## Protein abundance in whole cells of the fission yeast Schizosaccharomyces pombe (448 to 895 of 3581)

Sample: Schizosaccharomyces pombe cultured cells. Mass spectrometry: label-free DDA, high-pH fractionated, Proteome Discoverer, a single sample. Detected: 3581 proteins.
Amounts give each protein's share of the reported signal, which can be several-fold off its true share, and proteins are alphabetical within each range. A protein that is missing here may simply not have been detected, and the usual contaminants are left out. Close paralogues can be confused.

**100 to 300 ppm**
abc3 (Vacuolar heme ABC transmembrane exporter abc3); acp2 (F-actin-capping protein subunit beta); act2 (Actin-related protein 3); ade9 (C-1-tetrahydrofolate synthase, mitochondrial); adh4 (Alcohol dehydrogenase 4); ags1 (Cell wall alpha-1,3-glucan synthase ags1); alt1 (Putative alanine aminotransferase); apt1 (Adenine phosphoribosyltransferase).
arc1 (Actin-related protein 2/3 complex subunit 1); arc2 (Actin-related protein 2/3 complex subunit 2); arc5 (Actin-related protein 2/3 complex subunit 5); arm1 (N-terminal acetyltransferase B complex subunit arm1); arp2 (Actin-related protein 2); atp4 (ATP synthase subunit 4, mitochondrial); atp7 (ATP synthase subunit d, mitochondrial); bfr1 (Brefeldin A resistance protein).
bqt4 (Bouquet formation protein 4); byr3 (Cellular nucleic acid-binding protein homolog); cam2 (Myosin 1 light chain cam2); car1 (Arginase); cbf5 (H/ACA ribonucleoprotein complex subunit cbf5); ccr1 (NADPH--cytochrome P450 reductase); cdb4 (Curved DNA-binding protein); cdc42 (Cell division control protein 42 homolog).
cdc8 (Tropomyosin); cho2 (Phosphatidylethanolamine N-methyltransferase); cka1 (Casein kinase II subunit alpha); clc1 (Clathrin light chain); cox4 (Cytochrome c oxidase subunit 4, mitochondrial); cox5 (Cytochrome c oxidase polypeptide 5, mitochondrial); cpy1 (Carboxypeptidase Y); crn1 (Coronin-like protein crn1).
cta4 (Endoplasmic reticulum transmembrane helix translocase); cyc1 (Cytochrome c); cys11 (Cysteine synthase 1); dbp3 (ATP-dependent RNA helicase dbp3); def1 (RNA polymerase II degradation factor 1); did4 (ESCRT-III complex subunit did4); dis2 (Serine/threonine-protein phosphatase PP1-1); dpm1 (Dolichol-phosphate mannosyltransferase).
ecm14 (Inactive metallocarboxypeptidase ecm14); eif3f (Eukaryotic translation initiation factor 3 subunit F); eif3h (Eukaryotic translation initiation factor 3 subunit H); eif3m (Eukaryotic translation initiation factor 3 subunit M); erg1 (Squalene epoxidase erg1); erg2 (C-8 sterol isomerase erg2); erg26 (Sterol-4-alpha-carboxylate 3-dehydrogenase erg26, decarboxylating); fes1 (Hsp70 nucleotide exchange factor fes1).
fma2 (Methionine aminopeptidase 2); fum1 (Fumarate hydratase, mitochondrial); gcn1 (eIF-2-alpha kinase activator gcn1); gcv1 (Probable aminomethyltransferase, mitochondrial); gcv2 (Putative glycine dehydrogenase (decarboxylating), mitochondrial); gdi1 (Probable secretory pathway GDP dissociation inhibitor 1); get3 (ATPase get3); glo1 (Lactoylglutathione lyase).
gpt1 (UDP-glucose:glycoprotein glucosyltransferase); gpx1 (Glutathione peroxidase-like peroxiredoxin gpx1); grx1 (Glutaredoxin-1); gsa1 (Glutathione synthetase large chain); hem1 (5-aminolevulinate synthase, mitochondrial); hem13 (Probable oxygen-dependent coproporphyrinogen-III oxidase); his7 (Histidine biosynthesis bifunctional protein his7); hmg1 (3-hydroxy-3-methylglutaryl-coenzyme A reductase).
hnt1 (Adenosine 5'-monophosphoramidase hnt1); hob1 (Protein hob1); hpt1 (Hypoxanthine-guanine phosphoribosyltransferase); hsp78 (Heat shock protein 78, mitochondrial); idh1 (Isocitrate dehydrogenase [NAD] subunit 1, mitochondrial); idh2 (Isocitrate dehydrogenase [NAD] subunit 2, mitochondrial); imp1 (Importin subunit alpha-2); int6 (Eukaryotic translation initiation factor 3 subunit E).
ish1 (Stress response protein ish1); isn1 (IMP-specific 5'-nucleotidase 1); kap114 (Importin subunit beta-5); kgd1 (2-oxoglutarate dehydrogenase, mitochondrial); lcb1 (Serine palmitoyltransferase 1); lcf2 (Long-chain-fatty-acid--CoA ligase 2); met14 (Adenylyl-sulfate kinase); met16 (Probable phosphoadenosine phosphosulfate reductase).
met9 (Methylenetetrahydrofolate reductase 1); mge1 (GrpE protein homolog, mitochondrial); mpg1 (Mannose-1-phosphate guanyltransferase); mtd1 (Methylenetetrahydrofolate dehydrogenase [NAD(+)]); mug64 (Meiotically up-regulated gene 64 protein); mvd1 (Diphosphomevalonate decarboxylase); nat1 (N-terminal acetyltransferase A complex subunit nat1); nat10 (RNA cytidine acetyltransferase).
ncs1 (Calcium-binding protein NCS-1); ndk1 (Nucleoside diphosphate kinase); nog1 (Probable nucleolar GTP-binding protein 1); nop2 (25S rRNA (cytosine-C(5))-methyltransferase nop2); nop56 (Nucleolar protein 56); nro1 (Negative regulator of ofd1); ntf2 (Nuclear transport factor 2); oac1 (Mitochondrial oxaloacetate transport protein).
obp1 (Oxysterol-binding protein-like protein 1); ost1 (Dolichyl-diphosphooligosaccharide--protein glycosyltransferase subunit 1); ost3 (Dolichyl-diphosphooligosaccharide--protein glycosyltransferase subunit 3); P63279ups (SUMO-conjugating enzyme UBC9 (Chain 1-158)); paa1 (Protein phosphatase PP2A regulatory subunit A); pam18 (Mitochondrial import inner membrane translocase subunit tim14); pcn1 (Proliferating cell nuclear antigen); pex11 (Peroxisomal biogenesis factor 11).
pgr1 (Glutathione reductase); phb1 (Prohibitin-1); pht1 (Histone H2A.Z); pi066 (Putative metal ion transporter C27B12.12c); pim1 (Lon protease homolog, mitochondrial); ppt1 (Serine/threonine-protein phosphatase T); pre10 (Probable proteasome subunit alpha type-7); pre6 (Probable proteasome subunit alpha type-4).
pro3 (Pyrroline-5-carboxylate reductase); prp1 (Pre-mRNA-splicing factor prp1); pts1 (Probable proteasome subunit beta type-5); pup1 (Probable proteasome subunit beta type-2); pup2 (Probable proteasome subunit alpha type-5); qcr6 (Cytochrome b-c1 complex subunit 6); qcr7 (Cytochrome b-c1 complex subunit 7); qrs1 (Probable glutamine--tRNA ligase).
rho3 (GTP-binding protein rho3); rhp23 (UV excision repair protein rhp23); rki1 (Ribose-5-phosphate isomerase); rmt1 (Protein arginine N-methyltransferase 1); rna1 (Ran GTPase-activating protein 1); rnc1 (RNA-binding protein rnc1); rpa1 (DNA-directed RNA polymerase I subunit rpa1); rpc40 (DNA-directed RNA polymerases I and III subunit RPAC1).
rpl3702 (Large ribosomal subunit protein eL37B); rpl4301 (Large ribosomal subunit protein eL43A); rpn11 (26S proteasome regulatory subunit rpn11); rpn3 (Probable 26S proteasome regulatory subunit rpn3); rpn6 (Probable 26S proteasome regulatory subunit rpn6); rpn7 (26S proteasome regulatory subunit rpn7); rpn9 (Probable 26S proteasome regulatory subunit rpn9); rpp202 (Large ribosomal subunit protein P2B).
rpp203 (Large ribosomal subunit protein P2C); rps1202 (Small ribosomal subunit protein eS12B); rps21 (Small ribosomal subunit protein eS21); rpt4 (Probable 26S proteasome subunit rpt4); rvb1 (RuvB-like helicase 1); rvb2 (RuvB-like helicase 2); sal3 (Importin subunit beta-3); scs2 (Vesicle-associated membrane protein-associated protein scs2).
sdh2 (Succinate dehydrogenase [ubiquinone] iron-sulfur subunit, mitochondrial); sec13 (Protein transport protein sec13); sec18 (Vesicular-fusion protein sec18); sec231 (Protein transport protein sec23-1); sec24 (Protein transport protein sec24); sec26 (Coatomer subunit beta); sec27 (Probable coatomer subunit beta'); sec6 (Exocyst complex component sec6).
sec61 (Protein transport protein sec61 subunit alpha); sey1 (Protein sey1); smi1 (Cell wall biosynthesis/cell cycle regulator smi1); snd1 (Staphylococcal nuclease domain-containing protein 1); sod2 (Superoxide dismutase [Mn], mitochondrial); SPAC1039.02 (Uncharacterized protein C1039.02); SPAC1093.02 (Probable pyridoxamine 5'-phosphate oxidase); SPAC12G12.07c (Uncharacterized protein C12G12.07c).
SPAC13C5.01c (Probable proteasome subunit alpha type-3); SPAC17G8.11c (Inositol phosphoceramide mannosyltransferase 3); SPAC1805.16c (Putative purine nucleoside phosphorylase); SPAC19G12.05 (Uncharacterized mitochondrial carrier C19G12.05); SPAC19G12.09 (NAD/NADP-dependent indole-3-acetaldehyde reductase); SPAC222.08c (Uncharacterized glutaminase C222.08c); SPAC22G7.01c (Uncharacterized peptidase C22G7.01c); SPAC24C9.08 (Uncharacterized carboxypeptidase C24C9.08).
SPAC24H6.13 (Uncharacterized membrane protein C24H6.13); SPAC26A3.11 (Hydrolase C26A3.11); SPAC26H5.09c (Uncharacterized oxidoreductase C26H5.09c); SPAC29E6.06c (Probable cysteine--tRNA ligase); SPAC2E11.16c (Putative alpha,alpha-trehalose-phosphate synthase [UDP-forming] 106 kDa subunit); SPAC30C2.08 (CUB1 family protein C30C2.08); SPAC3A11.10c (Uncharacterized dipeptidase C3A11.10c); SPAC3H1.05 (Probable CAAX prenyl protease 1).
SPAC4C5.01 (Uncharacterized protein C4C5.01); SPAC4H3.07c (Putative thiosulfate sulfurtransferase, mitochondrial); SPAC521.03 (NADP-dependent 3-hydroxy acid dehydrogenase); SPAC56F8.03 (Eukaryotic translation initiation factor 5B); SPAC589.06c (Uncharacterized protein C589.06c); SPAC694.04c (MYG1 protein C694.04c); SPAC6G10.04c (Probable proteasome subunit alpha type-6); SPAC6G10.09 (Probable mannosyl-oligosaccharide glucosidase).
SPAC890.06 (Probable nucleoporin C890.06); SPAC8C9.04 (Meiotically up-regulated protein C8C9.04); SPAC9E9.04 (Uncharacterized protein C9E9.04); SPAC9G1.05 (Uncharacterized WD repeat-containing protein C9G1.05); SPAPYUK71.03c (Uncharacterized protein PYUK71.03c); SPBC106.03 (UPF0744 protein C106.03); SPBC12C2.04 (Uncharacterized protein C12C2.04); SPBC12C2.11 (Probable glutamine--fructose-6-phosphate aminotransferase [isomerizing]).
SPBC13G1.02 (Probable mannose-1-phosphate guanyltransferase); SPBC14F5.02 (Uncharacterized protein C14F5.02); SPBC14F5.13c (Alkaline phosphatase); SPBC1539.06 (Putative acyl-CoA-binding protein); SPBC16A3.02c (Zinc-type alcohol dehydrogenase-like protein C16A3.02c); SPBC16H5.12c (Uncharacterized protein C16H5.12c); SPBC1711.08 (Uncharacterized protein C1711.08); SPBC1773.04 (Putative uncharacterized oxidoreductase C1773.04).
SPBC19F5.03 (Uncharacterized protein C19F5.03); SPBC21B10.08c (Uncharacterized protein C21B10.08c); SPBC21C3.14c (Uncharacterized protein C21C3.14c); SPBC23E6.06c (3,4-dihydroxy-2-butanone 4-phosphate synthase); SPBC25H2.16c (Probable ADP-ribosylation factor-binding protein C25H2.16c); SPBC2D10.11c (Putative nucleosome assembly protein C2D10.11C); SPBC354.07c (Oxysterol-binding protein homolog C354.07c); SPBC365.16 (Uncharacterized membrane protein C365.16).
SPBC3E7.07c (Protein PBDC1 homolog); SPBC4.06 (Probable acid phosphatase SPBC4.06); SPBC543.02c (DnaJ homolog subfamily C member 7 homolog); SPBC577.10 (Probable proteasome subunit beta type-7); SPBC646.07c (Putative enoyl reductase C646.07c); SPBC646.16 (Probable proteasome subunit alpha type-1); SPBC800.10c (Uncharacterized calcium-binding protein C800.10c); SPBC8E4.04 (Uncharacterized oxidoreductase C8E4.04).
SPBPB2B2.06c (Uncharacterized protein PB2B2.06c); SPCC1259.09c (Probable pyruvate dehydrogenase protein X component, mitochondrial); SPCC1393.13 (Damage-control phosphatase SPCC1393.13); SPCC1620.06c (Ribose-phosphate pyrophosphokinase 2); SPCC1620.08 (Succinate--CoA ligase [ADP-forming] subunit beta, mitochondrial); SPCC1672.03c (Probable guanine deaminase); SPCC16C4.10 (Probable 6-phosphogluconolactonase); SPCC1840.05c (Probable phosphoribomutase).
SPCC306.02c (PRA1-like protein); SPCC70.03c (Probable proline dehydrogenase, mitochondrial); SPCC70.08c (Uncharacterized methyltransferase C70.08c); SPCC825.01 (Uncharacterized ABC transporter ATP-binding protein C825.01); SPCC962.01 (Uncharacterized protein C962.01); spo15 (Sporulation-specific protein 15); spp27 (Upstream activation factor subunit spp27); spp42 (Pre-mRNA-splicing factor spp42).
spt16 (FACT complex subunit spt16); spt6 (Transcription elongation factor spt6); ssd1 (Succinate-semialdehyde dehydrogenase [NADP(+)] 1); ste13 (Putative ATP-dependent RNA helicase ste13); str1 (Siderophore iron transporter 1); str3 (Cystathionine beta-lyase); sty1 (Mitogen-activated protein kinase sty1); suc22 (Ribonucleoside-diphosphate reductase small chain).
sup45 (Eukaryotic peptide chain release factor subunit 1); sym1 (Protein sym1); tbp1 (26S proteasome regulatory subunit 6A); tcg1 (Single-stranded TG1-3 DNA-binding protein); thr1 (Homoserine kinase); tif11 (Eukaryotic translation initiation factor 1A); tif35 (Eukaryotic translation initiation factor 3 subunit G); tif451 (Eukaryotic translation initiation factor 4E-1).
tim13 (Mitochondrial import inner membrane translocase subunit tim13); tim44 (Mitochondrial import inner membrane translocase subunit tim44); tol1 (3'(2'),5'-bisphosphate nucleotidase); tom20 (Mitochondrial import receptor subunit tom20); tom70 (Probable mitochondrial import receptor subunit tom70); tpp1 (Trehalose-phosphatase); tpp2 (Tripeptidyl-peptidase 2 homolog); tpr1 (Tetratricopeptide repeat protein 1).
tps1 (Alpha,alpha-trehalose-phosphate synthase [UDP-forming]); trp4 (Anthranilate phosphoribosyltransferase); tub1 (Tubulin alpha-2 chain); tuf1 (Elongation factor Tu, mitochondrial); ubp15 (Ubiquitin carboxyl-terminal hydrolase 15); uge1 (UDP-glucose 4-epimerase uge1); ura3 (Dihydroorotate dehydrogenase (quinone), mitochondrial); ura4 (Orotidine 5'-phosphate decarboxylase).
ura5 (Orotate phosphoribosyltransferase); ura7 (CTP synthase); vma5 (V-type proton ATPase subunit C); vma6 (V-type proton ATPase subunit d); vph1 (V-type proton ATPase subunit a); vps1 (Vacuolar protein sorting-associated protein 1); wis2 (40 kDa peptidyl-prolyl cis-trans isomerase); wrs1 (Tryptophan--tRNA ligase, cytoplasmic).
xks1 (Xylulose kinase); ykt6 (Synaptobrevin homolog ykt6); ypt5 (GTP-binding protein ypt5); zpr1 (Zinc finger chaperone zpr1).

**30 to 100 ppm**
abc2 (ATP-binding cassette transporter abc2); abc4 (ATP-binding cassette transporter abc4); ada1 (AMP deaminase); alm1 (Nucleoporin alm1); anp1 (Mannan polymerase II complex anp1 subunit); apl2 (AP-1 complex subunit beta-1); apl4 (AP-1 complex subunit gamma-1); aps1 (Diphosphoinositol polyphosphate phosphohydrolase aps1); arc4 (Actin-related protein 2/3 complex subunit 4); arx1 (Probable metalloprotease arx1); asp1 (Inositol hexakisphosphate and diphosphoinositol-pentakisphosphate kinase); atp3 (ATP synthase subunit gamma, mitochondrial); bgs1 (1,3-beta-glucan synthase component bgs1); bgs3 (1,3-beta-glucan synthase component bgs3); cam1 (Calmodulin); ccc2 (Copper-transporting ATPase ccc2); cdc3 (Profilin); cdc37 (Hsp90 co-chaperone Cdc37); cdc4 (Myosin regulatory light chain cdc4); cft1 (Protein cft1); coq5 (2-methoxy-6-polyprenyl-1,4-benzoquinol methylase, mitochondrial); cox2 (Cytochrome c oxidase subunit 2); cys2 (Serine O-succinyltransferase); drs1 (ATP-dependent RNA helicase drs1); elp1 (Elongator complex protein 1); erb1 (Ribosome biogenesis protein erb1); erg25 (C-4 methylsterol oxidase erg25); exo2 (5'-3' exoribonuclease 1).
fft3 (ATP-dependent helicase fft3); fhn1 (Non-classical export protein 2 homolog); fsf1 (Sideroflexin fsf1); gas1 (1,3-beta-glucanosyltransferase gas1); gas2 (1,3-beta-glucanosyltransferase gas2); glo2 (Probable hydroxyacylglutathione hydrolase glo2); glo3 (ADP-ribosylation factor GTPase-activating protein glo3); gls2 (Glucosidase 2 subunit alpha); grn1 (GTPase grn1); grx4 (Monothiol glutaredoxin-4); grx5 (Monothiol glutaredoxin-5, mitochondrial); gtp1 (GTP-binding protein 1); gyp10 (GTPase-activating protein gyp10); has1 (ATP-dependent RNA helicase has1); hhp1 (Casein kinase I homolog hhp1); hmt1 (Heavy metal tolerance protein); hsp3106 (Glutathione-independent glyoxalase DJ-1); idi1 (Isopentenyl-diphosphate delta-isomerase); lcb2 (Serine palmitoyltransferase 2); lia1 (Deoxyhypusine hydroxylase); lsd90 (Protein lsd90); lsm7 (LSM complex subunit lsm7); mae1 (Malic acid transport protein); mdm28 (LETM1 domain-containing protein mdm28, mitochondrial); met11 (Methylenetetrahydrofolate reductase 2); mgl1 (Putative monoglyceride lipase); mic60 (MICOS complex subunit mic60); mkh1 (MAP kinase kinase kinase mkh1).
mlo1 (Protein mlo1); mnn9 (Mannan polymerase complex subunit mnn9); mpd2 (GYF domain-containing protein mpd2); mrt4 (Ribosome assembly factor mrt4); mtr4 (ATP-dependent RNA helicase mtr4); nog2 (Nucleolar GTP-binding protein 2); not1 (General negative regulator of transcription subunit 1); ntp1 (Cytosolic neutral trehalase); nup189 (Nucleoporin nup189); nup61 (Nucleoporin nup61); nxt3 (Putative G3BP-like protein); ofd1 (Prolyl 3,4-dihydroxylase ofd1); ogm1 (Dolichyl-phosphate-mannose--protein mannosyltransferase 1); ogm2 (Dolichyl-phosphate-mannose--protein mannosyltransferase 2); osm1 (Fumarate reductase); P61626ups (Lysozyme C (Chain 19-148)); pam1 (Probable proteasome subunit beta type-6); phb2 (Prohibitin-2); pi063 (UPF0220 protein C8D2.02c); pla1 (Poly(A) polymerase pla1); pmi40 (Mannose-6-phosphate isomerase); pmr1 (Calcium-transporting ATPase 1); pre3 (Probable proteasome subunit beta type-1); prp19 (Pre-mRNA-processing factor 19); prp39 (Pre-mRNA-processing factor 39); prp43 (Probable pre-mRNA-splicing factor ATP-dependent RNA helicase prp43); psy1 (Syntaxin-like protein psy1); pup3 (Probable proteasome subunit beta type-3).
ret2 (Coatomer subunit delta); rho5 (GTP-binding protein rho5); rib5 (Riboflavin synthase); rlp7 (Large ribosomal subunit protein uL30A); rpa2 (Probable DNA-directed RNA polymerase I subunit RPA2); rpb1 (DNA-directed RNA polymerase II subunit rpb1); rpb2 (DNA-directed RNA polymerase II subunit RPB2); rpn12 (26S proteasome regulatory subunit rpn12); rpp201 (Large ribosomal subunit protein P2A); rrp12 (Putative ribosomal RNA-processing protein 12); sbh1 (Protein transport protein sec61 subunit beta); scs7 (Ceramide very long chain fatty acid hydroxylase scs7); sec17 (Probable vesicular-fusion protein sec17 homolog); sec232 (Protein transport protein sec23-2); sec28 (Probable coatomer subunit epsilon); sib1 (Hydroxamate-type ferrichrome siderophore peptide synthetase); skb1 (Protein arginine N-methyltransferase skb1); sly1 (Protein sly1); SPAC12B10.02c (Uncharacterized protein C12B10.02c); SPAC17H9.12c (Uncharacterized FAD-binding protein C17H9.12c); SPAC1805.02c (Probable electron transfer flavoprotein subunit beta); SPAC1B3.01c (Uracil phosphoribosyltransferase 1); SPAC1F3.05 (Probable ADP-ribosylation factor-binding protein C1F3.05); SPAC1F5.03c (Putative oxidoreductase C1F5.03c); SPAC20G8.04c (Probable electron transfer flavoprotein-ubiquinone oxidoreductase, mitochondrial); SPAC22A12.10 (Uncharacterized CDP-alcohol phosphatidyltransferase class-I family protein C22A12.10); SPAC23D3.12 (Putative inorganic phosphate transporter C23D3.12); SPAC23G3.12c (PDZ domain-containing protein C23G3.12c).
SPAC26H5.07c (Uncharacterized protein C26H5.07c); SPAC27D7.06 (Probable electron transfer flavoprotein subunit alpha, mitochondrial); SPAC31G5.05c (Ribulose-phosphate 3-epimerase); SPAC4G9.12 (Probable gluconokinase); SPAC5H10.10 (Putative NADPH dehydrogenase C5H10.10); SPAC806.04c (Damage-control phosphatase SPAC806.04c); SPAC8F11.04 (Putative ribosome biogenesis protein C8F11.04); SPAC9.07c (Uncharacterized GTP-binding protein C9.07c); SPBC119.03 (Probable catechol O-methyltransferase 1); SPBC1198.05 (Guanylate kinase); SPBC11G11.07 (Uncharacterized protein C11G11.07); SPBC13G1.09 (Uncharacterized protein C13G1.09); SPBC1539.07c (Probable S-(hydroxymethyl)glutathione dehydrogenase 1); SPBC16E9.09c (Uncharacterized membrane protein C16E9.09c); SPBC17G9.06c (Putative lysine N-acyltransferase C17G9.06c); SPBC18E5.07 (Uncharacterized serine-rich protein C18E5.07); SPBC21C3.15c (Putative aldehyde dehydrogenase-like protein C21C3); SPBC21D10.11c (Probable cysteine desulfurase, mitochondrial); SPBC28F2.11 (HMG box-containing protein C28F2.11); SPBC31F10.16 (Uncharacterized protein C31F10.16); SPBC365.01 (CRAL-TRIO domain-containing protein C365.01); SPBC3D6.13c (Uncharacterized protein C3D6.13c); SPBC4B4.04 (Eukaryotic translation initiation factor 2A); SPBC713.03 (Putative D-lactate dehydrogenase C713.03, mitochondrial); SPBC8E4.01c (Putative inorganic phosphate transporter C8E4.01c); SPBC947.15c (Probable NADH-ubiquinone oxidoreductase C947.15c, mitochondrial); SPBC9B6.11c (Probable RNA exonuclease C9B6.11c); SPCC1795.05c (Uridylate kinase).
SPCC23B6.04c (CRAL-TRIO domain-containing protein C23B6.04c); SPCC550.11 (Probable importin c550.11); SPCC63.14 (Uncharacterized protein C63.14); SPCC663.09c (Uncharacterized oxidoreductase C663.09c); SPCC794.11c (ENTH domain-containing protein C794.11c); SPCPB16A4.05c (Uncharacterized urease accessory protein ureG-like); spt5 (Transcription elongation factor spt5); spt7 (SAGA complex subunit Spt7); srp54 (Signal recognition particle subunit SRP54); srp72 (Signal recognition particle subunit srp72); ssb1 (Replication factor A protein 1); stm1 (Vacuolar arginine/histidine antiporter stm1); stt3 (Dolichyl-diphosphooligosaccharide--protein glycosyltransferase subunit stt3); sui1 (Protein translation factor sui1); sum2 (Protein sum2); tcd1 (tRNA threonylcarbamoyladenosine dehydratase); tif223 (Translation initiation factor eIF2B subunit gamma); tif225 (Translation initiation factor eIF2B subunit epsilon); tom40 (Probable mitochondrial import receptor subunit tom40); tts1 (Tetra-spanning protein 1); tup11 (Transcriptional repressor tup11); twf1 (Twinfilin); txl1 (Thioredoxin-like protein 1); ubc13 (Ubiquitin-conjugating enzyme E2 13); ubx3 (UBX domain-containing protein 3); ure1 (Urease); utp10 (U3 small nucleolar RNA-associated protein 10); vma13 (V-type proton ATPase subunit H).
xpo1 (Exportin-1); yop1 (Protein yop1); ypt7 (Ypt/Rab-type GTPase ypt7); yta12 (Mitochondrial inner membrane m-AAA protease component yta12).